**PE O-16:1_22:3**

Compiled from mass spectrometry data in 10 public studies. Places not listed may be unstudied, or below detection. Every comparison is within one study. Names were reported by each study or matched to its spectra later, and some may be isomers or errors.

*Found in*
* MIA PaCa-2 cells (Homo sapiens); 2 studies
* PANC-1 cells (Homo sapiens); 2 studies
* tongue (Homo sapiens); 1 study
* A549 cells (Homo sapiens); 1 study
* A549 cells (Homo sapiens with Rickettsia parkeri); 1 study
* testis (Mus musculus); 1 study
* retina (Mus musculus); 1 study
* liver (Mus musculus); 1 study
* blood plasma (Rattus norvegicus); 1 study

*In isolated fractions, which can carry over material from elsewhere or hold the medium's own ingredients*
* skeletal muscle, mitochondria (Mus musculus); 1 study

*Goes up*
* high-fat diet vs low-fat control diet, before meal, in blood plasma of rats fed a high-fat diet vs blood plasma of rats fed a low-fat control diet: 3.7-fold (n=10)
* high-fat diet vs low-fat control diet, after meal, in blood plasma of rats fed a high-fat diet vs blood plasma of rats fed a low-fat control diet: 4-fold (n=10)
* gemcitabine-resistant vs control, in human Panc1 pancreatic ductal adenocarcinoma cells: 1.8-fold (n=3)

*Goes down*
* Fads2 knockout vs wild type, in testis of 8-10 week old male C57BL/6J mice: 2.2-fold (n=3)